== APZ42_020109 – PKS_ER domain-containing protein, Daphnia magna ==

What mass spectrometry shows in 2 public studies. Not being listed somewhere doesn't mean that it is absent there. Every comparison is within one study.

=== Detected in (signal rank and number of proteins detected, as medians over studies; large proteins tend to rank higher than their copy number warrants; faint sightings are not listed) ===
whole body	#390 of 4400 (1 study)
whole organism	#1100 of 2300 (1 study)
gut	#2800 of 5000 (1 study)